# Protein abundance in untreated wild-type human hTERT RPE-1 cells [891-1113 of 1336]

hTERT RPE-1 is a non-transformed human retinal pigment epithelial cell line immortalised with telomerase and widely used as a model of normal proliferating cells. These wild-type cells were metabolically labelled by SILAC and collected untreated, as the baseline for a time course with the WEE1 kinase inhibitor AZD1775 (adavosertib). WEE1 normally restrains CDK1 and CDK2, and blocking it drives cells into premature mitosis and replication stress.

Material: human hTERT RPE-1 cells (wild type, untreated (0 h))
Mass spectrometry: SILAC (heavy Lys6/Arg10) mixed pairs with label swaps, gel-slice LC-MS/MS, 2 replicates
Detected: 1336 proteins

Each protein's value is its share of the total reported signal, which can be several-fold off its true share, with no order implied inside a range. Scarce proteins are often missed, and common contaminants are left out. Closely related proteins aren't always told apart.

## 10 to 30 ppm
#CONTAM#ENSEMBL:ENSBTAP00000032840, (Bos taurus) similar to apolipoprotein B partial
AASDHPPT
ACADM
ACOT1
ACSL4
ADK
ADSS2
AIMP2
AKAP12
ALDH7A1
ANP32B
AP2A1
APEH
ARL6IP1
ATAD3A
ATP2A2
ATP6V1D
BANF1
BCAT1
BCLAF1
BLVRB
BOP1
C1QBP
CAPZA2
CARM1
CAV1
CAVIN1
CDC5L
CDK4
CFL2
CKAP5
CLNS1A
CLUH
CNDP2
CNPY2
COLGALT1
COMT
COPS3
COPS4
CPSF3
CPSF6
CSK
CSRP1
CSTF1
CTBP2
CTNNB1
CUL4B
CYFIP1
CYRIB
DBN1
DCTN1
DDX27
DDX50
DFFA
DHFR2
DLAT
DPP3
EBNA1BP2
EGFR
EIF2AK2
ENO2
EPHA2
ETFA
FAF1
FAH
FAU
FKBP3
FLII
FXR1
GALE
GAR1
GHITM
GLO1
GNAI3
GNPNAT1
GPD2
GRHPR
GRPEL1
GSN
GSR
H2AC21
H2BC14
HDGF
HERC4
HEXB
HLA-C
HNRNPUL1
HSDL2
IDH2
IDH3B
ILK
INF2
ITGA5
KIF11
KIFBP
LAMP1
LCP1
MAGED2
MAK16
MEAK7
METAP1
MLEC
MRE11
MTREX
MYO1B
MYO1C
NAA10
NAPA
NCAPD2
NCDN
NDUFS1
NIP7
NIPSNAP1
NIPSNAP2
NOB1
NOMO1
NPC2
NSUN2
NT5C2
NUP155
OPA1
OSBP
PACSIN2
PBK
PDCD10
PDE12
PDLIM7
PGRMC2
PI4K2A
PLIN3
PLPBP
PMPCA
POLR1C
POLR2E
PPP1R12A
PPP6C
PRDX5
PREP
PRPF4
PRPS2
PSAP
PSIP1
PSME1
PTGR1
PVR
RAB1A
RAB5A
RBM25
RBM39
RBM4
RBM8A
RFC4
RHOC
RHOT2
RPF2
RPP30
RPS10P5
RRP9
RRS1
RTN3
RTRAF
SART3
SBDS
SEPTIN10
SEPTIN11
SF1
SF3A2
SLC25A1
SLC25A10
SLC25A13
SLC25A22
SLIRP
SMC1A
SMC4
SMS
SNRPA1
SNX1
SNX2
SOD2
SPART
SRP14
SRP68
SRSF2
SSR3
STT3A
STT3B
SUCLG2
SURF4
TBCA
TBCD
TBRG4
TCEA1
TMED9
TMEM33
TOMM70
TPP2
TPR
TPX2
TRIM25
TRMT10C
TSN
TUBA4A
TUBB2A
TWF1
TXLNA
U2SURP
UBA6
UBASH3B
UBE2D3
UBE2L3
UBE2S
UGP2
UQCRFS1
UROD
USP7
VAPA
VAT1
VPS4A
WDR36
WDR43
ZPR1

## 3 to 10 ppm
IDE
POP1